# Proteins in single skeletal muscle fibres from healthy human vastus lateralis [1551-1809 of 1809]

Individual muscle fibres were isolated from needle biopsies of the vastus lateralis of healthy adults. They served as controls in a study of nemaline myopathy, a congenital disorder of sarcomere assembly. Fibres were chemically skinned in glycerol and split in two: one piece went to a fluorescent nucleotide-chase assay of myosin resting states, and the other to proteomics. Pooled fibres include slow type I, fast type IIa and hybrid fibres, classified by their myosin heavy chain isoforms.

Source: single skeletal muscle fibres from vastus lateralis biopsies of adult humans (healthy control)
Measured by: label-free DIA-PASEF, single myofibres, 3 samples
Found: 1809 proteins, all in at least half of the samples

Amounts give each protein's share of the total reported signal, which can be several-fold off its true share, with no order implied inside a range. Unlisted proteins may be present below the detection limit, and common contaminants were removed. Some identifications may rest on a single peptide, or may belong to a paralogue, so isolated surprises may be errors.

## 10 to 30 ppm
gene,accession,name
ABCB7,O75027,"Iron-sulfur clusters transporter ABCB7, mitochondrial"
ABCE1,P61221,ATP-binding cassette sub-family E member 1
ABHD10,Q9NUJ1,"Palmitoyl-protein thioesterase ABHD10, mitochondrial"
ABHD16A,O95870,Phosphatidylserine lipase ABHD16A
ABHD5,Q8WTS1,1-acylglycerol-3-phosphate O-acyltransferase ABHD5
ABRA,Q8N0Z2,Actin-binding Rho-activating protein
ABRAXAS2,Q15018,BRISC complex subunit Abraxas 2
ACAA1,P09110,"3-ketoacyl-CoA thiolase, peroxisomal"
ACLY,P53396,ATP-citrate synthase
AKAP1,Q92667,"A-kinase anchor protein 1, mitochondrial"
AKR1C2,P52895,Aldo-keto reductase family 1 member C2
AKT1S1,Q96B36,Proline-rich AKT1 substrate 1
ALAD,P13716,Delta-aminolevulinic acid dehydratase
ALDH16A1,Q8IZ83,Aldehyde dehydrogenase family 16 member A1
ANK1,P16157,Ankyrin-1
ANP32E,Q9BTT0,Acidic leucine-rich nuclear phosphoprotein 32 family member E
AP1B1,Q10567,AP-1 complex subunit beta-1
AP2A1,O95782,AP-2 complex subunit alpha-1
AP2B1,P63010,AP-2 complex subunit beta
APMAP,Q9HDC9,Adipocyte plasma membrane-associated protein
APOC3,P02656,Apolipoprotein C-III
APOE,P02649,Apolipoprotein E
APOL2,Q9BQE5,Apolipoprotein L2
ARL8B,Q9NVJ2,ADP-ribosylation factor-like protein 8B
ARPC2,O15144,Actin-related protein 2/3 complex subunit 2
ARPC5L,Q9BPX5,Actin-related protein 2/3 complex subunit 5-like protein
ASS1,P00966,Argininosuccinate synthase
ATPAF1,Q5TC12,ATP synthase mitochondrial F1 complex assembly factor 1
BAX,Q07812,Apoptosis regulator BAX
BCAM,P50895,Basal cell adhesion molecule
BLVRB,P30043,Flavin reductase (NADPH)
C6orf136,Q5SQH8,Uncharacterized protein C6orf136
CALD1,Q05682,Caldesmon
CAND1,Q86VP6,Cullin-associated NEDD8-dissociated protein 1
CCDC47,Q96A33,PAT complex subunit CCDC47
CENPV,Q7Z7K6,Centromere protein V
CFH,P08603,Complement factor H
CHID1,Q9BWS9,Chitinase domain-containing protein 1
CLASP2,O75122,CLIP-associating protein 2
CLIC1,O00299,Chloride intracellular channel protein 1
CLPP,Q16740,"ATP-dependent Clp protease proteolytic subunit, mitochondrial"
CMPK1,P30085,UMP-CMP kinase
CNDP2,Q96KP4,Cytosolic non-specific dipeptidase
CNIH4,Q9P003,Protein cornichon homolog 4
COA6,Q5JTJ3,Cytochrome c oxidase assembly factor 6 homolog
COBL,O75128,Protein cordon-bleu
COX17,Q14061,Cytochrome c oxidase copper chaperone
CPS1,P31327,"Carbamoyl-phosphate synthase [ammonia], mitochondrial"
CRKL,P46109,Crk-like protein
CSNK1A1,P48729,Casein kinase I isoform alpha
CTNNA1,P35221,Catenin alpha-1
DAP3,P51398,Small ribosomal subunit protein mS29
DCTN3,O75935,Dynactin subunit 3
DCTN4,Q9UJW0,Dynactin subunit 4
DCUN1D1,Q96GG9,DCN1-like protein 1
DCUN1D2,Q6PH85,DCN1-like protein 2
DDRGK1,Q96HY6,DDRGK domain-containing protein 1
DDX6,P26196,Probable ATP-dependent RNA helicase DDX6
DNAJB11,Q9UBS4,DnaJ homolog subfamily B member 11
DNAJB2,P25686,DnaJ homolog subfamily B member 2
DRG1,Q9Y295,Developmentally-regulated GTP-binding protein 1
DYNLT1,P63172,Dynein light chain Tctex-type 1
ECHDC3,Q96DC8,"Enoyl-CoA hydratase domain-containing protein 3, mitochondrial"
ECSIT,Q9BQ95,"Evolutionarily conserved signaling intermediate in Toll pathway, mitochondrial"
EFTUD2,Q15029,116 kDa U5 small nuclear ribonucleoprotein component
EHD4,Q9H223,EH domain-containing protein 4
EIF2B3,Q9NR50,Translation initiation factor eIF2B subunit gamma
EIF3M,Q7L2H7,Eukaryotic translation initiation factor 3 subunit M
EMC1,Q8N766,ER membrane protein complex subunit 1
ERMP1,Q7Z2K6,Endoplasmic reticulum metallopeptidase 1
FAM98A,Q8NCA5,Protein FAM98A
FERMT2,Q96AC1,Fermitin family homolog 2
FGFR1OP2,Q9NVK5,FGFR1 oncogene partner 2
FKBP4,Q02790,Peptidyl-prolyl cis-trans isomerase FKBP4
FLOT1,O75955,Flotillin-1
GAA,P10253,Lysosomal alpha-glucosidase
GART,P22102,Trifunctional purine biosynthetic protein adenosine-3
GC,P02774,Vitamin D-binding protein
GDE1,Q9NZC3,Glycerophosphodiester phosphodiesterase 1
GET3,O43681,ATPase GET3
GLTP,Q9NZD2,Glycolipid transfer protein
GNG12,Q9UBI6,Guanine nucleotide-binding protein G(I)/G(S)/G(O) subunit gamma-12
GNPDA1,P46926,Glucosamine-6-phosphate deaminase 1
GOSR2,O14653,Golgi SNAP receptor complex member 2
GPAT3,Q53EU6,Glycerol-3-phosphate acyltransferase 3
GRHPR,Q9UBQ7,Glyoxylate reductase/hydroxypyruvate reductase
GSR,P00390,"Glutathione reductase, mitochondrial"
GSTM3,P21266,Glutathione S-transferase Mu 3
H1-10,Q92522,Histone H1.10
H2AC21,Q8IUE6,Histone H2A type 2-B
HDHD5,Q9BXW7,Haloacid dehalogenase-like hydrolase domain-containing 5
HDLBP,Q00341,Vigilin
HINT2,Q9BX68,Adenosine 5'-monophosphoramidase HINT2
HNRNPF,P52597,Heterogeneous nuclear ribonucleoprotein F
HP1BP3,Q5SSJ5,Heterochromatin protein 1-binding protein 3
HSD17B10,Q99714,3-hydroxyacyl-CoA dehydrogenase type-2
HSPH1,Q92598,Heat shock protein 105 kDa
HUWE1,Q7Z6Z7,E3 ubiquitin-protein ligase HUWE1
IGFN1,Q86VF2,Immunoglobulin-like and fibronectin type III domain-containing protein 1
IGKV1D-33,P01593,Immunoglobulin kappa variable 1D-33
ILF2,Q12905,Interleukin enhancer-binding factor 2
ITGA1,P56199,Integrin alpha-1
ITIH4,Q14624,Inter-alpha-trypsin inhibitor heavy chain H4
KHSRP,Q92945,Far upstream element-binding protein 2
LASP1,Q14847,LIM and SH3 domain protein 1
LPIN1,Q14693,Phosphatidate phosphatase LPIN1
LSMEM1,Q8N8F7,Leucine-rich single-pass membrane protein 1
LTA4H,P09960,Leukotriene A-4 hydrolase
MAN2A2,P49641,Alpha-mannosidase 2x
MAN2B1,O00754,Lysosomal alpha-mannosidase
MAN2C1,Q9NTJ4,Alpha-mannosidase 2C1
MARS1,P56192,"Methionine--tRNA ligase, cytoplasmic"
MAT2B,Q9NZL9,Methionine adenosyltransferase 2 subunit beta
METAP2,P50579,Methionine aminopeptidase 2
MICU1,Q9BPX6,"Calcium uptake protein 1, mitochondrial"
MMAB,Q96EY8,Corrinoid adenosyltransferase MMAB
MOGS,Q13724,Mannosyl-oligosaccharide glucosidase
MPDU1,O75352,Mannose-P-dolichol utilization defect 1 protein
MRPL21,Q7Z2W9,Large ribosomal subunit protein bL21m
MRPL37,Q9BZE1,Large ribosomal subunit protein mL37
MRPL38,Q96DV4,Large ribosomal subunit protein mL38
MRPL44,Q9H9J2,Large ribosomal subunit protein mL44
MRPS27,Q92552,Small ribosomal subunit protein mS27
MUSTN1,Q8IVN3,Musculoskeletal embryonic nuclear protein 1
NAXD,Q8IW45,ATP-dependent (S)-NAD(P)H-hydrate dehydratase
NDUFAF4,Q9P032,NADH dehydrogenase [ubiquinone] 1 alpha subcomplex assembly factor 4
NEK9,Q8TD19,Serine/threonine-protein kinase Nek9
NES,P48681,Nestin
NFU1,Q9UMS0,"NFU1 iron-sulfur cluster scaffold homolog, mitochondrial"
NGLY1,Q96IV0,Peptide-N(4)-(N-acetyl-beta-glucosaminyl)asparagine amidase
NIBAN1,Q9BZQ8,Protein Niban 1
NIBAN2,Q96TA1,Protein Niban 2
NIT2,Q9NQR4,Omega-amidase NIT2
NOMO3,P69849,BOS complex subunit NOMO3
NRBP1,Q9UHY1,Nuclear receptor-binding protein
NUDT21,O43809,Cleavage and polyadenylation specificity factor subunit 5
PA2G4,Q9UQ80,Proliferation-associated protein 2G4
PAICS,P22234,Bifunctional phosphoribosylaminoimidazole carboxylase/phosphoribosylaminoimidazole succinocarboxamide synthetase
PALMD,Q9NP74,Palmdelphin
PARVB,Q9HBI1,Beta-parvin
PDK2,Q15119,"[Pyruvate dehydrogenase (acetyl-transferring)] kinase isozyme 2, mitochondrial"
PDP1,Q9P0J1,"[Pyruvate dehydrogenase [acetyl-transferring]]-phosphatase 1, mitochondrial"
PFDN2,Q9UHV9,Prefoldin subunit 2
PFDN5,Q99471,Prefoldin subunit 5
PIGK,Q92643,GPI-anchor transamidase
PITRM1,Q5JRX3,"Presequence protease, mitochondrial"
PLAA,Q9Y263,Phospholipase A-2-activating protein
PMPCA,Q10713,Mitochondrial-processing peptidase subunit alpha
PMPCB,O75439,Mitochondrial-processing peptidase subunit beta
PPA1,Q15181,Inorganic pyrophosphatase
PPP1R12A,O14974,Protein phosphatase 1 regulatory subunit 12A
PPP6R3,Q5H9R7,Serine/threonine-protein phosphatase 6 regulatory subunit 3
PRCP,P42785,Lysosomal Pro-X carboxypeptidase
PRELP,P51888,Prolargin
PRKAG1,P54619,5'-AMP-activated protein kinase subunit gamma-1
PRKCQ,Q04759,Protein kinase C theta type
PRKRA,O75569,Interferon-inducible double-stranded RNA-dependent protein kinase activator A
PRMT1,Q99873,Protein arginine N-methyltransferase 1
PRPSAP1,Q14558,Phosphoribosyl pyrophosphate synthase-associated protein 1
PSME2,Q9UL46,Proteasome activator complex subunit 2
PSME3,P61289,Proteasome activator complex subunit 3
PSPC1,Q8WXF1,Paraspeckle component 1
PTBP1,P26599,Polypyrimidine tract-binding protein 1
PTRHD1,Q6GMV3,Putative peptidyl-tRNA hydrolase PTRHD1
RAB24,Q969Q5,Ras-related protein Rab-24
RALY,Q9UKM9,RNA-binding protein Raly
RER1,O15258,Protein RER1
RETREG1,Q9H6L5,Reticulophagy regulator 1
RHOT1,Q8IXI2,Mitochondrial Rho GTPase 1
RPL23,P62829,Large ribosomal subunit protein uL14
RRAD,P55042,GTP-binding protein RAD
RRAS,P10301,Ras-related protein R-Ras
RUVBL1,Q9Y265,RuvB-like 1
RUVBL2,Q9Y230,RuvB-like 2
SARS1,P49591,"Serine--tRNA ligase, cytoplasmic"
SCFD2,Q8WU76,Sec1 family domain-containing protein 2
SEC22B,O75396,Vesicle-trafficking protein SEC22b
SEC24C,P53992,Protein transport protein Sec24C
SEPTIN7,Q16181,Septin-7
SF3B1,O75533,Splicing factor 3B subunit 1
SF3B3,Q15393,Splicing factor 3B subunit 3
SHMT1,P34896,"Serine hydroxymethyltransferase, cytosolic"
SIRT3,Q9NTG7,"NAD-dependent protein deacetylase sirtuin-3, mitochondrial"
SIRT5,Q9NXA8,"NAD-dependent protein deacylase sirtuin-5, mitochondrial"
SMIM20,Q8N5G0,Small integral membrane protein 20
SNAP23,O00161,Synaptosomal-associated protein 23
SNAP29,O95721,Synaptosomal-associated protein 29
SNAPIN,O95295,SNARE-associated protein Snapin
SNRNP200,O75643,U5 small nuclear ribonucleoprotein 200 kDa helicase
SNX5,Q9Y5X3,Sorting nexin-5
SPR,P35270,Sepiapterin reductase
SRP14,P37108,Signal recognition particle 14 kDa protein
SRP9,P49458,Signal recognition particle 9 kDa protein
SRPRB,Q9Y5M8,Signal recognition particle receptor subunit beta
SSB,P05455,Lupus La protein
STARD5,Q9NSY2,StAR-related lipid transfer protein 5
STRN3,Q13033,Striatin-3
SUGT1,Q9Y2Z0,Protein SGT1 homolog
SYNE2,Q8WXH0,Nesprin-2
TACC2,O95359,Transforming acidic coiled-coil-containing protein 2
TBC1D4,O60343,TBC1 domain family member 4
TGM2,P21980,Protein-glutamine gamma-glutamyltransferase 2
TIMM8A,O60220,Mitochondrial import inner membrane translocase subunit Tim8 A
TMEM38A,Q9H6F2,Trimeric intracellular cation channel type A
TMPO,P42167,"Lamina-associated polypeptide 2, isoforms beta/gamma"
TNXB,P22105,Tenascin-X
TOMM20,Q15388,Mitochondrial import receptor subunit TOM20 homolog
TOMM40,O96008,Mitochondrial import receptor subunit TOM40 homolog
TPD52,P55327,Tumor protein D52
TPR,P12270,Nucleoprotein TPR
TRIM63,Q969Q1,E3 ubiquitin-protein ligase TRIM63
TRMT10C,Q7L0Y3,tRNA methyltransferase 10 homolog C
TSG101,Q99816,Tumor susceptibility gene 101 protein
TXNRD1,Q16881,"Thioredoxin reductase 1, cytoplasmic"
U2AF2,P26368,Splicing factor U2AF 65 kDa subunit
UBQLN2,Q9UHD9,Ubiquilin-2
UBR3,Q6ZT12,E3 ubiquitin-protein ligase UBR3
UFL1,O94874,E3 UFM1-protein ligase 1
UPF1,Q92900,Regulator of nonsense transcripts 1
UQCC2,Q9BRT2,Ubiquinol-cytochrome c reductase complex assembly factor 2
USP24,Q9UPU5,Ubiquitin carboxyl-terminal hydrolase 24
USP47,Q96K76,Ubiquitin carboxyl-terminal hydrolase 47
VPS13C,Q709C8,Intermembrane lipid transfer protein VPS13C
VPS37C,A5D8V6,Vacuolar protein sorting-associated protein 37C
VTI1A,Q96AJ9,Vesicle transport through interaction with t-SNAREs homolog 1A
WDR37,Q9Y2I8,WD repeat-containing protein 37
XPO1,O14980,Exportin-1
YARS1,P54577,"Tyrosine--tRNA ligase, cytoplasmic"
YBX1,P67809,Y-box-binding protein 1
ZW10,O43264,Centromere/kinetochore protein zw10 homolog
ZYX,Q15942,Zyxin

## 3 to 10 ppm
gene,accession,protein
ACO1,P21399,Cytoplasmic aconitate hydratase
AGPS,O00116,"Alkyldihydroxyacetonephosphate synthase, peroxisomal"
ARHGAP1,Q07960,Rho GTPase-activating protein 1
ASB2,Q96Q27,Ankyrin repeat and SOCS box protein 2
BABAM2,Q9NXR7,BRISC and BRCA1-A complex member 2
BGN,P21810,Biglycan
CHMP4B,Q9H444,Charged multivesicular body protein 4b
COMMD3,Q9UBI1,COMM domain-containing protein 3
COPE,O14579,Coatomer subunit epsilon
CRIP2,P52943,Cysteine-rich protein 2
FAHD1,Q6P587,"Oxaloacetate tautomerase FAHD1, mitochondrial"
FAM210B,Q96KR6,"Protein FAM210B, mitochondrial"
FBLN2,P98095,Fibulin-2
GORASP2,Q9H8Y8,Golgi reassembly-stacking protein 2
GUF1,Q8N442,"Translation factor GUF1, mitochondrial"
ITIH1,P19827,Inter-alpha-trypsin inhibitor heavy chain H1
LRRC14B,A6NHZ5,Leucine-rich repeat-containing protein 14B
MECP2,P51608,Methyl-CpG-binding protein 2
MRPS14,O60783,Small ribosomal subunit protein uS14m
NUBPL,Q8TB37,Iron-sulfur cluster transfer protein NUBPL
OPTN,Q96CV9,Optineurin
PGM3,O95394,Phosphoacetylglucosamine mutase
PPP1R7,Q15435,Protein phosphatase 1 regulatory subunit 7
SHOC2,Q9UQ13,Leucine-rich repeat protein SHOC-2
STX7,O15400,Syntaxin-7
UFM1,P61960,Ubiquitin-fold modifier 1
UQCC3,Q6UW78,Ubiquinol-cytochrome-c reductase complex assembly factor 3
VAMP3,Q15836,Vesicle-associated membrane protein 3